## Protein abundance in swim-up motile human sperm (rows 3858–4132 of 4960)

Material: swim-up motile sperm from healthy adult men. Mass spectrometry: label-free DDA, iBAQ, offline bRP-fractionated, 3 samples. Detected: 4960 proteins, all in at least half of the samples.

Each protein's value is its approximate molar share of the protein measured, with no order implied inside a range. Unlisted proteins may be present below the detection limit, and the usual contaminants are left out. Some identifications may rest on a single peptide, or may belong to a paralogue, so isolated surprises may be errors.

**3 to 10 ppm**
• ACOT1/ACOT2, Acyl-coenzyme A thioesterase 1 [Q86TX2]
• ALG6, Dolichyl pyrophosphate Man9GlcNAc2 alpha-1,3-glucosyltransferase [Q9Y672]
• ARIH2, E3 ubiquitin-protein ligase ARIH2 [O95376]
• C10orf67, Uncharacterized protein C10orf67, mitochondrial [Q8IYJ2]
• C9orf43, Uncharacterized protein C9orf43 [Q8TAL5]
• C9orf57, Uncharacterized protein C9orf57 [Q5W0N0]
• CNTFR, Ciliary neurotrophic factor receptor subunit alpha [P26992]
• CPQ, Carboxypeptidase Q [Q9Y646]
• CRYBG3, Very large A-kinase anchor protein [Q68DQ2]
• FAM120A, Constitutive coactivator of PPAR-gamma-like protein 1 [Q9NZB2]
• FAM186A, Protein FAM186A [A6NE01]
• FBXO39, F-box only protein 39 [Q8N4B4]
• HAL, Histidine ammonia-lyase [P42357]
• IVL, Involucrin [P07476]
• KIF20B, Kinesin-like protein KIF20B [Q96Q89]
• KLK2, Kallikrein-2 [P20151]
• MAGED2, Melanoma-associated antigen D2 [Q9UNF1]
• MAN2B1, Lysosomal alpha-mannosidase [O00754]
• MAP3K19, Mitogen-activated protein kinase kinase kinase 19 [Q56UN5]
• MATR3, Matrin-3 [P43243]
• MMP2, 72 kDa type IV collagenase [P08253]
• MTFR1L, Mitochondrial fission regulator 1-like [Q9H019]
• MTHFS, 5-formyltetrahydrofolate cyclo-ligase [P49914]
• MXRA5, Matrix-remodeling-associated protein 5 [Q9NR99]
• NAA30, N-alpha-acetyltransferase 30 [Q147X3]
• NBAS, NBAS subunit of NRZ tethering complex [A2RRP1]
• NPTX2, Neuronal pentraxin-2 [P47972]
• OFD1, Centriole and centriolar satellite protein OFD1 [O75665]
• OTULIN, Ubiquitin thioesterase otulin [Q96BN8]
• OXLD1, Oxidoreductase-like domain-containing protein 1 [Q5BKU9]
• P4HA1, Prolyl 4-hydroxylase subunit alpha-1 [P13674]
• PALS2, Protein PALS2 [Q9NZW5]
• PIGT, GPI-anchor transamidase component PIGT [Q969N2]
• PLOD1, Procollagen-lysine,2-oxoglutarate 5-dioxygenase 1 [Q02809]
• PNKD, Probable thioesterase PNKD [Q8N490]
• SCAMP5, Secretory carrier-associated membrane protein 5 [Q8TAC9]
• SLC15A2, Solute carrier family 15 member 2 [Q16348]
• SLC35B2, Adenosine 3'-phospho 5'-phosphosulfate transporter 1 [Q8TB61]
• SMC3, Structural maintenance of chromosomes protein 3 [Q9UQE7]
• STIM1, Stromal interaction molecule 1 [Q13586]
• TARS3, Threonine--tRNA ligase 2, cytoplasmic [A2RTX5]
• TCTN1, Tectonic-1 [Q2MV58]
• TRAPPC9, Trafficking protein particle complex subunit 9 [Q96Q05]
• UBQLNL, Ubiquilin-like protein [Q8IYU4]
• UBXN1, UBX domain-containing protein 1 [Q04323]
• VPS4B, Vacuolar protein sorting-associated protein 4B [O75351]
• WDR97, WD repeat-containing protein 97 [A6NE52]
• XK, Endoplasmic reticulum membrane adapter protein XK [P51811]
• ZNF563, Zinc finger protein 563 [Q8TA94]

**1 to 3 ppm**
• A2ML1, Alpha-2-macroglobulin-like protein 1 [A8K2U0]
• ACOX1, Peroxisomal acyl-coenzyme A oxidase 1 [Q15067]
• ACP2, Lysosomal acid phosphatase [P11117]
• ADAM9, Disintegrin and metalloproteinase domain-containing protein 9 [Q13443]
• ADGRG2, Adhesion G-protein coupled receptor G2 [Q8IZP9]
• ADO, 2-aminoethanethiol dioxygenase [Q96SZ5]
• AFDN, Afadin [P55196]
• AGO2, Protein argonaute-2 [Q9UKV8]
• AK4, Adenylate kinase 4, mitochondrial [P27144]
• AKT2, RAC-beta serine/threonine-protein kinase [P31751]
• ALDH3B1/ALDH3B2, Aldehyde dehydrogenase family 3 member B1 [P43353]
• ALPL, Alkaline phosphatase, tissue-nonspecific isozyme [P05186]
• ANKMY2, Ankyrin repeat and MYND domain-containing protein 2 [Q8IV38]
• ANKRD26P1, Putative ankyrin repeat domain-containing protein 26-like protein [Q6NSI1]
• AP3M2, AP-3 complex subunit mu-2 [P53677]
• ARHGAP9, Rho GTPase-activating protein 9 [Q9BRR9]
• ARL6IP4, ADP-ribosylation factor-like protein 6-interacting protein 4 [Q66PJ3]
• ARMC10, Armadillo repeat-containing protein 10 [Q8N2F6]
• ASCC3, Activating signal cointegrator 1 complex subunit 3 [Q8N3C0]
• ATG101, Autophagy-related protein 101 [Q9BSB4]
• AURKC, Aurora kinase C [Q9UQB9]
• B3GAT3, Galactosylgalactosylxylosylprotein 3-beta-glucuronosyltransferase 3 [O94766]
• BCAR3, Breast cancer anti-estrogen resistance protein 3 [O75815]
• BMP1, Bone morphogenetic protein 1 [P13497]
• BRAF, Serine/threonine-protein kinase B-raf [P15056]
• BRAP, BRCA1-associated protein [Q7Z569]
• BTBD6, BTB/POZ domain-containing protein 6 [Q96KE9]
• C16orf96, Uncharacterized protein C16orf96 [A6NNT2]
• C17orf50, Uncharacterized protein C17orf50 [Q8WW18]
• C2orf69, Mitochondrial protein C2orf69 [Q8N8R5]
• C7orf57, Uncharacterized protein C7orf57 [Q8NEG2]
• CANT1, Soluble calcium-activated nucleotidase 1 [Q8WVQ1]
• CAPN5, Calpain-5 [O15484]
• CASP8, Caspase-8 [Q14790]
• CATSPER1, Cation channel sperm-associated protein 1 [Q8NEC5]
• CCDC127, Coiled-coil domain-containing protein 127 [Q96BQ5]
• CCDC74B/CCDC74A, Coiled-coil domain-containing protein 74B [Q96LY2]
• CCN1, CCN family member 1 [O00622]
• CEP41, Centrosomal protein of 41 kDa [Q9BYV8]
• CIAO2B, Cytosolic iron-sulfur assembly component 2B [Q9Y3D0]
• CIB1, Calcium and integrin-binding protein 1 [Q99828]
• CLINT1, Clathrin interactor 1 [Q14677]
• CLPX, ATP-dependent clpX-like chaperone, mitochondrial [O76031]
• CNNM4, Metal transporter CNNM4 [Q6P4Q7]
• CNOT7, CCR4-NOT transcription complex subunit 7 [Q9UIV1]
• COL21A1, Collagen alpha-1(XXI) chain [Q96P44]
• CRISPLD2, Cysteine-rich secretory protein LCCL domain-containing 2 [Q9H0B8]
• CSNK1A1L, Casein kinase I isoform alpha-like [Q8N752]
• CSTF1, Cleavage stimulation factor subunit 1 [Q05048]
• CXorf58, Uncharacterized protein CXorf58 [Q96LI9]
• DCTD, Deoxycytidylate deaminase [P32321]
• DDX39B, Spliceosome RNA helicase DDX39B [Q13838]
• DENND10/DENND10P1, DENN domain-containing protein 10 [Q8TCE6]
• DENR, Density-regulated protein [O43583]
• DHRS13, Dehydrogenase/reductase SDR family member 13 [Q6UX07]
• DMXL1, DmX-like protein 1 [Q9Y485]
• DNAAF10, Dynein axonemal assembly factor 10 [Q96MX6]
• DNAJB12, DnaJ homolog subfamily B member 12 [Q9NXW2]
• DNAJB5, DnaJ homolog subfamily B member 5 [O75953]
• DNPH1, 5-hydroxymethyl-dUMP N-hydrolase [O43598]
• DUSP13B, Dual specificity protein phosphatase 13B [Q9UII6]
• DYNC2I1, Cytoplasmic dynein 2 intermediate chain 1 [Q8WVS4]
• DYNC2I2, Cytoplasmic dynein 2 intermediate chain 2 [Q96EX3]
• DZIP1, Cilium assembly protein DZIP1 [Q86YF9]
• EDC4, Enhancer of mRNA-decapping protein 4 [Q6P2E9]
• EEF1AKMT4, EEF1A lysine methyltransferase 4 [P0DPD7]
• EFEMP2, EGF-containing fibulin-like extracellular matrix protein 2 [O95967]
• ENDOD1, Endonuclease domain-containing 1 protein [O94919]
• ENPP3, Ectonucleotide pyrophosphatase/phosphodiesterase family member 3 [O14638]
• ENTHD1, ENTH domain-containing protein 1 [Q8IYW4]
• ESYT1, Extended synaptotagmin-1 [Q9BSJ8]
• FAM227B, Protein FAM227B [Q96M60]
• FAM3C, Protein FAM3C [Q92520]
• FARS2, Phenylalanine--tRNA ligase, mitochondrial [O95363]
• FBXO3, F-box only protein 3 [Q9UK99]
• FBXW11/BTRC, F-box/WD repeat-containing protein 11 [Q9UKB1]
• FBXW2, F-box/WD repeat-containing protein 2 [Q9UKT8]
• FHIP2A, FHF complex subunit HOOK interacting protein 2A [Q5W0V3]
• FLT1, Vascular endothelial growth factor receptor 1 [P17948]
• FUT11, GDP-fucose protein O-fucosyltransferase 4 [Q495W5]
• GAK, Cyclin-G-associated kinase [O14976]
• GBF1, Golgi-specific brefeldin A-resistance guanine nucleotide exchange factor 1 [Q92538]
• GCC1, GRIP and coiled-coil domain-containing protein 1 [Q96CN9]
• GPC3, Glypican-3 [P51654]
• GRAMD4, GRAM domain-containing protein 4 [Q6IC98]
• HBS1L, HBS1-like protein [Q9Y450]
• HEATR9, Protein HEATR9 [A2RTY3]
• HECTD4, Probable E3 ubiquitin-protein ligase HECTD4 [Q9Y4D8]
• INPP4B, Inositol polyphosphate 4-phosphatase type II [O15327]
• INPP5B, Type II inositol 1,4,5-trisphosphate 5-phosphatase [P32019]
• IPO11, Importin-11 [Q9UI26]
• IRAK3, Interleukin-1 receptor-associated kinase 3 [Q9Y616]
• IREB2, Iron-responsive element-binding protein 2 [P48200]
• ISCA1, Iron-sulfur cluster assembly 1 homolog, mitochondrial [Q9BUE6]
• KIF13B, Kinesin-like protein KIF13B [Q9NQT8]
• KIF2A, Kinesin-like protein KIF2A [O00139]
• KIF5C, Kinesin heavy chain isoform 5C [O60282]
• LDAH, Lipid droplet-associated hydrolase [Q9H6V9]
• LIPG, Endothelial lipase [Q9Y5X9]
• LRWD1, Leucine-rich repeat and WD repeat-containing protein 1 [Q9UFC0]
• MAGEC1, Melanoma-associated antigen C1 [O60732]
• MALT1, Mucosa-associated lymphoid tissue lymphoma translocation protein 1 [Q9UDY8]
• MAN1A1, Mannosyl-oligosaccharide 1,2-alpha-mannosidase IA [P33908]
• MAP1B, Microtubule-associated protein 1B [P46821]
• MARCHF8, E3 ubiquitin-protein ligase MARCHF8 [Q5T0T0]
• MBLAC2, Acyl-coenzyme A thioesterase MBLAC2 [Q68D91]
• MCM7, DNA replication licensing factor MCM7 [P33993]
• MGMT, Methylated-DNA--protein-cysteine methyltransferase [P16455]
• Mgu, Uroporphyrinogen-III synthase [P10746]
• MKS1, Tectonic-like complex member MKS1 [Q9NXB0]
• MLLT1, Protein ENL [Q03111]
• MLPH, Melanophilin [Q9BV36]
• MMP24OS, Protein MMP24OS [A0A0U1RRL7]
• MRPS11, Small ribosomal subunit protein uS11m [P82912]
• MRPS22, Small ribosomal subunit protein mS22 [P82650]
• MRPS27, Small ribosomal subunit protein mS27 [Q92552]
• MTFP1, Mitochondrial fission process protein 1 [Q9UDX5]
• MTMR12, Myotubularin-related protein 12 [Q9C0I1]
• MTNAP1, Mitochondrial nucleoid-associated protein 1 [Q9BSJ5]
• MYH7, Myosin-7 [P12883]
• MYO18B, Unconventional myosin-XVIIIb [Q8IUG5]
• NBR1, Next to BRCA1 gene 1 protein [Q14596]
• NECAP2, Adaptin ear-binding coat-associated protein 2 [Q9NVZ3]
• NECTIN2, Nectin-2 [Q92692]
• NFKBIB, NF-kappa-B inhibitor beta [Q15653]
• NLN, Neurolysin, mitochondrial [Q9BYT8]
• NPRL2, GATOR1 complex protein NPRL2 [Q8WTW4]
• NT5C3B, 7-methylguanosine phosphate-specific 5'-nucleotidase [Q969T7]
• OARD1, ADP-ribose glycohydrolase OARD1 [Q9Y530]
• ODR4, Protein odr-4 homolog [Q5SWX8]
• OLFM2, Noelin-2 [O95897]
• OSBPL9, Oxysterol-binding protein-related protein 9 [Q96SU4]
• PCNA, Proliferating cell nuclear antigen [P12004]
• PEX13, Peroxisomal membrane protein PEX13 [Q92968]
• PHKA1, Phosphorylase b kinase regulatory subunit alpha, skeletal muscle isoform [P46020]
• PHLPP1, PH domain leucine-rich repeat-containing protein phosphatase 1 [O60346]
• PI15, Peptidase inhibitor 15 [O43692]
• PI4K2B, Phosphatidylinositol 4-kinase type 2-beta [Q8TCG2]
• PIGK, GPI-anchor transamidase [Q92643]
• PIGX, GPI alpha-1,4-mannosyltransferase I, stabilizing subunit [Q8TBF5]
• PIK3AP1, Phosphoinositide 3-kinase adapter protein 1 [Q6ZUJ8]
• PKD1, Polycystin-1 [P98161]
• PLEC, Plectin [Q15149]
• PLPP6, Polyisoprenoid diphosphate/phosphate phosphohydrolase PLPP6 [Q8IY26]
• POLR1C, DNA-directed RNA polymerases I and III subunit RPAC1 [O15160]
• POLR2E, DNA-directed RNA polymerases I, II, and III subunit RPABC1 [P19388]
• POMGNT1, Protein O-linked-mannose beta-1,2-N-acetylglucosaminyltransferase 1 [Q8WZA1]
• PPP3CB, Serine/threonine-protein phosphatase 2B catalytic subunit beta isoform [P16298]
• PRKAG2, 5'-AMP-activated protein kinase subunit gamma-2 [Q9UGJ0]
• PRKCB, Protein kinase C beta type [P05771]
• PTMA, Prothymosin alpha [P06454]
• RAB3GAP2, Rab3 GTPase-activating protein non-catalytic subunit [Q9H2M9]
• RAB3IL1, Guanine nucleotide exchange factor for Rab-3A [Q8TBN0]
• RABEP2, Rab GTPase-binding effector protein 2 [Q9H5N1]
• RABGAP1L, Rab GTPase-activating protein 1-like [Q5R372]
• RABL6, Rab-like protein 6 [Q3YEC7]
• RALGAPA1, Ral GTPase-activating protein subunit alpha-1 [Q6GYQ0]
• RBP1, Retinol-binding protein 1 [P09455]
• REPS2, RalBP1-associated Eps domain-containing protein 2 [Q8NFH8]
• RHBDD3, Rhomboid domain-containing protein 3 [Q9Y3P4]
• RMND5A, E3 ubiquitin-protein transferase RMND5A [Q9H871]
• RNF170, E3 ubiquitin-protein ligase RNF170 [Q96K19]
• RPIA, Ribose-5-phosphate isomerase [P49247]
• RSPH4A, Radial spoke head protein 4 homolog A [Q5TD94]
• RUFY1, RUN and FYVE domain-containing protein 1 [Q96T51]
• RUNDC3A, RUN domain-containing protein 3A [Q59EK9]
• SBSPON, Somatomedin-B and thrombospondin type-1 domain-containing protein [Q8IVN8]
• SEC24B, Protein transport protein Sec24B [O95487]
• SEL1L2, Protein sel-1 homolog 2 [Q5TEA6]
• SELENOS, Selenoprotein S [Q9BQE4]
• SERPINB8, Serpin B8 [P50452]
• SERPING1, Plasma protease C1 inhibitor [P05155]
• SHBG, Sex hormone-binding globulin [P04278]
• SLC22A16, Solute carrier family 22 member 16 [Q86VW1]
• SLC35F2, Solute carrier family 35 member F2 [Q8IXU6]
• SMPD1, Sphingomyelin phosphodiesterase [P17405]
• SNRNP200, U5 small nuclear ribonucleoprotein 200 kDa helicase [O75643]
• SQSTM1, Sequestosome-1 [Q13501]
• SRSF5, Serine/arginine-rich splicing factor 5 [Q13243]
• SSRP1, FACT complex subunit SSRP1 [Q08945]
• STAMBP, STAM-binding protein [O95630]
• STARD3NL, STARD3 N-terminal-like protein [O95772]
• STK24, Serine/threonine-protein kinase 24 [Q9Y6E0]
• STON1, Stonin-1 [Q9Y6Q2]
• SUGCT, Succinyl-CoA:glutarate CoA-transferase [Q9HAC7]
• SURF1, Surfeit locus protein 1 [Q15526]
• SWAP70, Switch-associated protein 70 [Q9UH65]
• SYAP1, Synapse-associated protein 1 [Q96A49]
• SYT1, Synaptotagmin-1 [P21579]
• TCHP, Trichoplein keratin filament-binding protein [Q9BT92]
• TELO2, Telomere length regulation protein TEL2 homolog [Q9Y4R8]
• TEX51, Testis-expressed protein 51 [A0A1B0GUA7]
• THUMPD1, THUMP domain-containing protein 1 [Q9NXG2]
• TJP2, Tight junction protein 2 [Q9UDY2]
• TMC4, Voltage-gated chloride channel TMC4 [Q7Z404]
• TMEM17, Transmembrane protein 17 [Q86X19]
• TMEM202, Transmembrane protein 202 [A6NGA9]
• TMEM30B, Cell cycle control protein 50B [Q3MIR4]
• TMEM31, Transmembrane protein 31 [Q5JXX7]
• TMEM63C, Osmosensitive cation channel TMEM63C [Q9P1W3]
• TMX2, Thioredoxin-related transmembrane protein 2 [Q9Y320]
• TOMM70, Mitochondrial import receptor subunit TOM70 [O94826]
• TOP2A, DNA topoisomerase 2-alpha [P11388]
• TOR2A, Torsin-2A [Q5JU69]
• TPD52L2, Tumor protein D54 [O43399]
• TRAF3IP1, TRAF3-interacting protein 1 [Q8TDR0]
• TRAPPC12, Trafficking protein particle complex subunit 12 [Q8WVT3]
• TRIM23, E3 ubiquitin-protein ligase TRIM23 [P36406]
• TSC1, Hamartin [Q92574]
• TSPYL5, Testis-specific Y-encoded-like protein 5 [Q86VY4]
• TTC8, Tetratricopeptide repeat protein 8 [Q8TAM2]
• TUBB4A, Tubulin beta-4A chain [P04350]
• TUSC2, Tumor suppressor candidate 2 [O75896]
• UBA7, Ubiquitin-like modifier-activating enzyme 7 [P41226]
• UPRT, Uracil phosphoribosyltransferase homolog [Q96BW1]
• USP25, Ubiquitin carboxyl-terminal hydrolase 25 [Q9UHP3]
• VPS13C, Intermembrane lipid transfer protein VPS13C [Q709C8]
• VSIG10L2, V-set and immunoglobulin domain-containing protein 10-like 2 [P0DP72]
• VWA3B, von Willebrand factor A domain-containing protein 3B [Q502W6]
• WASHC4, WASH complex subunit 4 [Q2M389]
• WDR82, WD repeat-containing protein 82 [Q6UXN9]
• WDR87, WD repeat-containing protein 87 [Q6ZQQ6]
• WDSUB1, WD repeat, SAM and U-box domain-containing protein 1 [Q8N9V3]
• WWP1, NEDD4-like E3 ubiquitin-protein ligase WWP1 [Q9H0M0]
• ZNF330, Zinc finger protein 330 [Q9Y3S2]
• ZNF622, Cytoplasmic 60S subunit biogenesis factor ZNF622 [Q969S3]